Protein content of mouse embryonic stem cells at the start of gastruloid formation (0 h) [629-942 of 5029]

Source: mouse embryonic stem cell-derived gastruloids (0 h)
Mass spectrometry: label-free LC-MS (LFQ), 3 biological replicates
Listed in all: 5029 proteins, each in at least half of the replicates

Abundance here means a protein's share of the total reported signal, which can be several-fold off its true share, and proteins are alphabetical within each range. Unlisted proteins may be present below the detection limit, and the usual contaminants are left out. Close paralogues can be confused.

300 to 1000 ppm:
gene_name	protein_id	protein
Abcf1	Q6P542	ATP-binding cassette sub-family F member 1
Cndp2	Q9D1A2	Cytosolic non-specific dipeptidase
Cnn3	Q9DAW9	Calponin-3
Copg1	Q9QZE5	Coatomer subunit gamma-1
Ddx42	Q810A7	ATP-dependent RNA helicase DDX42
Dek	Q7TNV0	Protein DEK
Dis3	Q9CSH3	Exosome complex exonuclease RRP44
Eif4g2	Q62448	Eukaryotic translation initiation factor 4 gamma 2
Eif6	O55135	Eukaryotic translation initiation factor 6
Gnb1	P62874	Guanine nucleotide-binding protein G(I)/G(S)/G(T) subunit beta-1
Gpd2	Q64521	Glycerol-3-phosphate dehydrogenase, mitochondrial
Gstm1	P10649	Glutathione S-transferase Mu 1
Nup160	Q9Z0W3	Nuclear pore complex protein Nup160
Ppp2cb	P62715	Serine/threonine-protein phosphatase 2A catalytic subunit beta isoform
Rbm39	Q8VH51	RNA-binding protein 39
Smarca4	Q3TKT4	SWI/SNF-related matrix-associated actin-dependent regulator of chromatin subfamily A member 4
Stmn1	P54227	Stathmin
Stoml2	Q99JB2	Stomatin-like protein 2, mitochondrial
Ubr4	A2AN08	E3 ubiquitin-protein ligase UBR4
Vat1	Q62465	Synaptic vesicle membrane protein VAT-1 homolog
Vps35	Q9EQH3	Vacuolar protein sorting-associated protein 35
Xrcc6	P23475	X-ray repair cross-complementing protein 6

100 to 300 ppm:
gene_name	protein_id	protein
Acaca	Q5SWU9	Acetyl-CoA carboxylase 1
Acadm	P45952	Medium-chain specific acyl-CoA dehydrogenase, mitochondrial
Acads	Q07417	Short-chain specific acyl-CoA dehydrogenase, mitochondrial
Acat2	Q8CAY6	Acetyl-CoA acetyltransferase, cytosolic
Acin1	Q80TU6	MKIAA0670 protein
Actr2	P61161	Actin-related protein 2
Actr3	Q99JY9	Actin-related protein 3
Ahnak	E9Q616	AHNAK nucleoprotein
Aifm1	Q9Z0X1	Apoptosis-inducing factor 1, mitochondrial
Aimp2	Q8R010	Aminoacyl tRNA synthase complex-interacting multifunctional protein 2
Akr1a1	Q9JII6	Aldo-keto reductase family 1 member A1
Aldh7a1	Q9DBF1	Alpha-aminoadipic semialdehyde dehydrogenase
Anln	Q8K298	Anillin
Anp32e	P97822	Acidic leucine-rich nuclear phosphoprotein 32 family member E
Ap1b1	O35643	AP-1 complex subunit beta-1
Ap2m1	P84091	AP-2 complex subunit mu
Arcn1	Q5XJY5	Coatomer subunit delta
Arpc2	Q9CVB6	Actin-related protein 2/3 complex subunit 2
Arpc4	P59999	Actin-related protein 2/3 complex subunit 4
Ass1	P16460	Argininosuccinate synthase
Atad3a	Q925I1	ATPase family AAA domain-containing protein 3A
Atp6v1b2	P62814	V-type proton ATPase subunit B, brain isoform
Bcat1	P24288	Branched-chain-amino-acid aminotransferase, cytosolic
Bclaf1	Q8K019	Bcl-2-associated transcription factor 1
Birc6	O88738	Dual E2 ubiquitin-conjugating enzyme/E3 ubiquitin-protein ligase BIRC6
Bms1	Q6PGF5	BMS1 homolog, ribosome assembly protein (Yeast)
Brix1	Q9DCA5	Ribosome biogenesis protein BRX1 homolog
Bsg	P18572	Basigin
Bub3	Q9WVA3	Mitotic checkpoint protein BUB3
Bysl	O54825	Bystin
Bzw1	Q9CQC6	eIF5-mimic protein 2
Bzw2	Q91VK1	eIF5-mimic protein 1
C1qbp	O35658	Complement component 1 Q subcomponent-binding protein, mitochondrial
Calu	O35887	Calumenin
Capza2	P47754	F-actin-capping protein subunit alpha-2
Capzb	P47757	F-actin-capping protein subunit beta
Cat	P24270	Catalase
Cbr1	P48758	Carbonyl reductase [NADPH] 1
Cbx5	Q61686	Chromobox protein homolog 5
Cdc42	P60766	Cell division control protein 42 homolog
Cdk1	P11440	Cyclin-dependent kinase 1
Cebpz	P53569	CCAAT/enhancer-binding protein zeta
Ciapin1	Q8WTY4	Anamorsin
Ckap4	Q8BMK4	Cytoskeleton-associated protein 4
Ckap5	A2AGT5	Cytoskeleton-associated protein 5
Clic4	Q9QYB1	Chloride intracellular channel protein 4
Cluh	Q5SW19	Clustered mitochondria protein homolog
Cnbp	P53996	CCHC-type zinc finger nucleic acid binding protein
Cops2	P61202	COP9 signalosome complex subunit 2
Cops3	O88543	COP9 signalosome complex subunit 3
Cops4	O88544	COP9 signalosome complex subunit 4
Coq6	Q8R1S0	Ubiquinone biosynthesis monooxygenase COQ6, mitochondrial
Coro1c	Q9WUM4	Coronin-1C
Cox6c	Q9CPQ1	Cytochrome c oxidase subunit 6C
Csde1	Q91W50	Cold shock domain-containing protein E1
Csnk2b	P67871	Casein kinase II subunit beta
Cth	Q8VCN5	Cystathionine gamma-lyase
Ctnnb1	Q02248	Catenin beta-1
Ctnnd1	P30999	Catenin delta-1
Cycs	P62897	Cytochrome c, somatic
Dazap1	Q9JII5	DAZ-associated protein 1
Dcps	Q9DAR7	m7GpppX diphosphatase
Ddost	O54734	Dolichyl-diphosphooligosaccharide--protein glycosyltransferase 48 kDa subunit
Ddt	O35215	D-dopachrome decarboxylase
Ddx27	Q921N6	Probable ATP-dependent RNA helicase DDX27
Ddx39a	Q8VDW0	ATP-dependent RNA helicase DDX39A
Ddx6	P54823	Probable ATP-dependent RNA helicase DDX6
Dhfr	P00375	Dihydrofolate reductase
Dnaja1	P63037	DnaJ homolog subfamily A member 1
Dnaja2	Q9QYJ0	DnaJ homolog subfamily A member 2
Dnajc13	G3X922	DnaJ heat shock protein family (Hsp40) member C13
Dnajc2	P54103	DnaJ homolog subfamily C member 2
Dnmt1	Q3UHZ3	DNA (cytosine-5)-methyltransferase
Dnmt3l	Q9CWR8	DNA (cytosine-5)-methyltransferase 3-like
Dnpep	Q9Z2W0	Aspartyl aminopeptidase
Drg1	P32233	Developmentally-regulated GTP-binding protein 1
Dst	Q91ZU6	Dystonin
Dtymk	P97930	Thymidylate kinase
Dync1li1	Q8R1Q8	Cytoplasmic dynein 1 light intermediate chain 1
Dynll2	Q9D0M5	Dynein light chain 2, cytoplasmic
Ebna1bp2	Q9D903	Probable rRNA-processing protein EBP2
Edc4	Q3UJB9	Enhancer of mRNA-decapping protein 4
Eed	Q921E6	Polycomb protein EED
Eef1e1	Q9D1M4	Eukaryotic translation elongation factor 1 epsilon-1
Ehd1	Q9WVK4	EH domain-containing protein 1
Eif1/Eif1b	P48024	Eukaryotic translation initiation factor 1
Eif2b5	Q8CHW4	Translation initiation factor eIF2B subunit epsilon
Eif3g	Q9Z1D1	Eukaryotic translation initiation factor 3 subunit G
Eif3k	Q9DBZ5	Eukaryotic translation initiation factor 3 subunit K
Eif4h	Q9WUK2	Eukaryotic translation initiation factor 4H
Eif5	P59325	Eukaryotic translation initiation factor 5
Elac2	Q80Y81	Zinc phosphodiesterase ELAC protein 2
Elp1	Q7TT37	Elongator complex protein 1
Enah	E9QKR1	Protein enabled homolog
Eras	Q7TN89	GTPase ERas
Esrrb	Q61539	Steroid hormone receptor ERR2
Etfb	Q9DCW4	Electron transfer flavoprotein subunit beta
Farsb	Q9WUA2	Phenylalanine--tRNA ligase beta subunit
Fau	P62862	Ubiquitin-like FUBI-ribosomal protein eS30 fusion protein
Fen1	P39749	Flap endonuclease 1
Fubp3	A2AJ72	Far upstream element (FUSE) binding protein 3
G6pdx	Q00612	Glucose-6-phosphate 1-dehydrogenase X
Galk1	Q9R0N0	Galactokinase
Get3	O54984	ATPase GET3
Gfpt2	Q9Z2Z9	Glutamine--fructose-6-phosphate aminotransferase [isomerizing] 2
Grpel1	Q99LP6	GrpE protein homolog 1, mitochondrial
Grwd1	Q810D6	Glutamate-rich WD repeat-containing protein 1
Gspt1	Q8R050	Eukaryotic peptide chain release factor GTP-binding subunit ERF3A
Gsr	P47791	Glutathione reductase, mitochondrial
H2ac20/Hist2h2aa1	Q64523	Histone H2A type 2-C
Hadh	Q61425	Hydroxyacyl-coenzyme A dehydrogenase, mitochondrial
Hars1	Q61035	Histidine--tRNA ligase, cytoplasmic
Hdgf	P51859	Hepatoma-derived growth factor
Hdlbp	Q8VDJ3	Vigilin
Herc4	Q6PAV2	Probable E3 ubiquitin-protein ligase HERC4
Hmgcs1	Q8JZK9	Hydroxymethylglutaryl-CoA synthase, cytoplasmic
Hnrnpul2	Q00PI9	Heterogeneous nuclear ribonucleoprotein U-like protein 2
Hsd17b10	O08756	3-hydroxyacyl-CoA dehydrogenase type-2
Hsd17b12	O70503	Very-long-chain 3-oxoacyl-CoA reductase
Hsd17b4	P51660	Peroxisomal multifunctional enzyme type 2
Hspa14	Q99M31	Heat shock 70 kDa protein 14
Iars2	Q8BIJ6	Isoleucine--tRNA ligase, mitochondrial
Idh3b	Q91VA7	Isocitrate dehydrogenase
Idi1	P58044	Isopentenyl-diphosphate Delta-isomerase 1
Igf2bp2	Q5SF07	Insulin-like growth factor 2 mRNA-binding protein 2
Ints7	Q7TQK1	Integrator complex subunit 7
Ipo4	Q8VI75	Importin-4
Isyna1	Q9JHU9	Inositol-3-phosphate synthase 1
Khdrbs1	Q60749	KH domain-containing, RNA-binding, signal transduction-associated protein 1
Kif11	Q6P9P6	Kinesin-like protein KIF11
Kif5b	Q61768	Kinesin-1 heavy chain
Ktn1	A0A087WQQ5	Kinectin 1
Las1l	A2BE28	Ribosomal biogenesis protein LAS1L
Lasp1	Q61792	LIM and SH3 domain protein 1
Lima1	Q9ERG0	LIM domain and actin-binding protein 1
Lin28a	Q8K3Y3	Protein lin-28 homolog A
Lmna	P48678	Prelamin-A/C
Lrrc40	Q9CRC8	Leucine-rich repeat-containing protein 40
Lta4h	P24527	Leukotriene A-4 hydrolase
Lyar	Q08288	Cell growth-regulating nucleolar protein
Lypla1	P97823	Acyl-protein thioesterase 1
Magoh	P61327	Protein mago nashi homolog
Mapre1	Q61166	Microtubule-associated protein RP/EB family member 1
Metap2	O08663	Methionine aminopeptidase 2
Mki67	E9PVX6	Proliferation marker protein Ki-67
Mrto4	Q9D0I8	mRNA turnover protein 4 homolog
Mtap	Q9CQ65	S-methyl-5'-thioadenosine phosphorylase
Mtch2	Q791V5	Mitochondrial carrier homolog 2
Mtrex	Q9CZU3	Exosome RNA helicase MTR4
Myl6	Q60605	Myosin light polypeptide 6
Myo1c	Q9WTI7	Unconventional myosin-Ic
Ncapg	E9PWG6	Non-SMC condensin I complex, subunit G
Ndufs1	Q91VD9	NADH-ubiquinone oxidoreductase 75 kDa subunit, mitochondrial
Nifk	Q91VE6	MKI67 FHA domain-interacting nucleolar phosphoprotein
Nipsnap1	O55125	Protein NipSnap homolog 1
Noc2l	Q9WV70	Nucleolar complex protein 2 homolog
Nol11	Q8BJW5	Nucleolar protein 11
Nol6	Q8R5K4	Nucleolar protein 6
Nop14	Q8R3N1	Nucleolar protein 14
Npm3	Q9CPP0	Nucleoplasmin-3
Nrdc	Q8BHG1	Nardilysin
Nsfl1c	Q9CZ44	NSFL1 cofactor p47
Nup107	Q8BH74	Nuclear pore complex protein Nup107
Nutf2	P61971	Nuclear transport factor 2
Nvl	Q9DBY8	Nuclear valosin-containing protein-like
Oat	P29758	Ornithine aminotransferase, mitochondrial
Ogt	Q8CGY8	UDP-N-acetylglucosamine--peptide N-acetylglucosaminyltransferase 110 kDa subunit
Otub1	Q7TQI3	Ubiquitin thioesterase OTUB1
Pdcd6ip	Q9WU78	Programmed cell death 6-interacting protein
Pdlim1	O70400	PDZ and LIM domain protein 1
Pds5a	Q6A026	Sister chromatid cohesion protein PDS5 homolog A
Pitrm1	Q8K411	Presequence protease, mitochondrial
Pnpt1	Q8K1R3	Polyribonucleotide nucleotidyltransferase 1, mitochondrial
Polr2b	Q8CFI7	DNA-directed RNA polymerase II subunit RPB2
Ppat	Q8CIH9	Amidophosphoribosyltransferase
Ppp1cb	P62141	Serine/threonine-protein phosphatase PP1-beta catalytic subunit
Ppp1r7	Q3UM45	Protein phosphatase 1 regulatory subunit 7
Ppp2r1b	Q7TNP2	Serine/threonine-protein phosphatase 2A 65 kDa regulatory subunit A beta isoform
Ppp2r2a	Q6P1F6	Serine/threonine-protein phosphatase 2A 55 kDa regulatory subunit B alpha isoform
Ppp2r5d	Q99PC9	Serine/threonine-protein phosphatase 2A 56 kDa regulatory subunit
Prep	Q9QUR6	Prolyl endopeptidase
Prkcsh	O08795	Glucosidase 2 subunit beta
Prmt5	Q8CIG8	Protein arginine N-methyltransferase 5
Prpf6	Q91YR7	Pre-mRNA-processing factor 6
Prpsap2	Q8R574	Phosphoribosyl pyrophosphate synthase-associated protein 2
Psmb4	P99026	Proteasome subunit beta type-4
Psmd4	Q3ULG4	26S proteasome non-ATPase regulatory subunit 4
Psmd8	Q9CX56	26S proteasome non-ATPase regulatory subunit 8
Psme4	Q5SSW2	Proteasome activator complex subunit 4
Pspc1	Q8R326	Paraspeckle component 1
Puf60	Q3UEB3	Poly(U)-binding-splicing factor PUF60
Pum3	Q8BKS9	Pumilio homolog 3
Pycr2	Q922Q4	Pyrroline-5-carboxylate reductase 2
Qdpr	Q8BVI4	Dihydropteridine reductase
Rab11b/Rab11a	P46638	Ras-related protein Rab-11B
Rab6a	P35279	Ras-related protein Rab-6A
Rab7a	P51150	Ras-related protein Rab-7a
Rac1/Rac2	P63001	Ras-related C3 botulinum toxin substrate 1
Rad23b	P54728	UV excision repair protein RAD23 homolog B
Rad50	P70388	DNA repair protein RAD50
Raly	Q64012	RNA-binding protein Raly
Rangap1	P46061	Ran GTPase-activating protein 1
Rbm25	B2RY56	RNA-binding protein 25
Rbm3	O89086	RNA-binding protein 3
Rbpj	P31266	Recombining binding protein suppressor of hairless
Rdx	P26043	Radixin
Rfc4	Q99J62	Replication factor C subunit 4
Rfc5	Q9D0F6	Replication factor C subunit 5
Rnh1	Q91VI7	Ribonuclease inhibitor
Rpa2	Q62193	Replication protein A 32 kDa subunit
Rpl22l1	Q9D7S7	Ribosomal protein eL22-like 1
Rpl29	P47915	Large ribosomal subunit protein eL29
Rpl36a	P83882	Large ribosomal subunit protein eL42
Rps21	Q9CQR2	Small ribosomal subunit protein eS21
Rps6ka1	P18653	Ribosomal protein S6 kinase alpha-1
Rrp9	Q91WM3	U3 small nucleolar RNA-interacting protein 2
Rrs1	Q9CYH6	Ribosome biogenesis regulatory protein homolog
RTRAF	Q9CQE8	RNA transcription, translation and transport factor protein
Sall4	Q8BX22	Sal-like protein 4
Sar1a	P36536	Small COPII coat GTPase SAR1A
Scml2	B1AVB2	Scm polycomb group protein like 2
Sdhb	Q9CQA3	Succinate dehydrogenase [ubiquinone] iron-sulfur subunit, mitochondrial
Sec31a	Q3UPL0	Protein transport protein Sec31A
Sec61a1	P61620	Protein transport protein Sec61 subunit alpha isoform 1
Senp3	Q9EP97	Sentrin-specific protease 3
Septin11	Q8C1B7	Septin-11
Septin2	P42208	Septin-2
Septin7	O55131	Septin-7
Septin9	Q80UG5	Septin-9
Sf1	Q64213	Splicing factor 1
Sin3a	Q60520	Paired amphipathic helix protein Sin3a
Skp1	Q9WTX5	S-phase kinase-associated protein 1
Slc2a3	P32037	Solute carrier family 2, facilitated glucose transporter member 3
Smc1a	Q9CU62	Structural maintenance of chromosomes protein 1A
Smc3	Q9CW03	Structural maintenance of chromosomes protein 3
Smc4	Q8CG47	Structural maintenance of chromosomes protein 4
Smu1	Q3UKJ7	WD40 repeat-containing protein SMU1
Snrnp40	Q6PE01	U5 small nuclear ribonucleoprotein 40 kDa protein
Snrpa	Q62189	U1 small nuclear ribonucleoprotein A
Snrpa1	P57784	U2 small nuclear ribonucleoprotein A'
Snrpd1	P62315	Small nuclear ribonucleoprotein Sm D1
Snrpf	P62307	Small nuclear ribonucleoprotein F
Snu13	Q9D0T1	NHP2-like protein 1
Snx2	Q9CWK8	Sorting nexin-2
Snx5	Q9D8U8	Sorting nexin-5
Spr	Q64105	Sepiapterin reductase
Srp68	Q8BMA6	Signal recognition particle subunit SRP68
Stt3a	P46978	Dolichyl-diphosphooligosaccharide--protein glycosyltransferase subunit STT3A
Sub1	P11031	Activated RNA polymerase II transcriptional coactivator p15
Supt6h	Q62383	Transcription elongation factor SPT6
Sympk	Q80X82	Symplekin
Tbl3	Q8C4J7	Transducin beta-like protein 3
Tcerg1	Q8CGF7	Transcription elongation regulator 1
Thrap3	Q569Z6	Thyroid hormone receptor-associated protein 3
Tjp2	Q9Z0U1	Tight junction protein 2
Tmpo	Q61033	Lamina-associated polypeptide 2, isoforms alpha/zeta
Tnpo3	Q6P2B1	Transportin-3
Tomm34	Q9CYG7	Mitochondrial import receptor subunit TOM34
Tomm70	Q9CZW5	Mitochondrial import receptor subunit TOM70
Tra2b	P62996	Transformer-2 protein homolog beta
Trim25	Q61510	E3 ubiquitin/ISG15 ligase TRIM25
Tsr1	Q5SWD9	Pre-rRNA-processing protein TSR1 homolog
Tuba3a	P05214	Tubulin alpha-3 chain
Txnl1	Q8CDN6	Thioredoxin-like protein 1
U2surp	Q6NV83	U2 snRNP-associated SURP motif-containing protein
Uba6	Q8C7R4	Ubiquitin-like modifier-activating enzyme 6
Ube2d3	P61079	Ubiquitin-conjugating enzyme E2 D3
Ube2k	P61087	Ubiquitin-conjugating enzyme E2 K
Ube2l3	P68037	Ubiquitin-conjugating enzyme E2 L3
Ube2v2	Q9D2M8	Ubiquitin-conjugating enzyme E2 variant 2
Ube4b	Q9ES00	Ubiquitin conjugation factor E4 B
Ubtf	P25976	Nucleolar transcription factor 1
Uchl5	Q9WUP7	Ubiquitin carboxyl-terminal hydrolase isozyme L5
Uso1	Q9Z1Z0	General vesicular transport factor p115
Usp14	Q9JMA1	Ubiquitin carboxyl-terminal hydrolase 14
Usp28	Q5I043	Ubiquitin carboxyl-terminal hydrolase 28
Usp48	Q3V0C5	Ubiquitin carboxyl-terminal hydrolase 48
Utf1	Q6J1H4	Undifferentiated embryonic cell transcription factor 1
Utp14a	Q640M1	U3 small nucleolar RNA-associated protein 14 homolog A
Utp18	Q5SSI6	U3 small nucleolar RNA-associated protein 18 homolog
Utp6	Q8VCY6	U3 small nucleolar RNA-associated protein 6 homolog
Vbp1	P61759	Prefoldin subunit 3
Vdac3	Q60931	Non-selective voltage-gated ion channel VDAC3
Wdr12	Q9JJA4	Ribosome biogenesis protein WDR12
Wdr3	Q8BHB4	WD repeat-containing protein 3
Wdr43	Q6ZQL4	WD repeat-containing protein 43
Wdr5	P61965	WD repeat-containing protein 5
Wdr75	Q3TI30	WD repeat-containing protein 75 second beta-propeller domain-containing protein
Xpo5	A2RRJ4	Exportin-5
Xrcc5	P27641	X-ray repair cross-complementing protein 5
Xrn2	Q9DBR1	5'-3' exoribonuclease 2
Ywhab	Q9CQV8	14-3-3 protein beta/alpha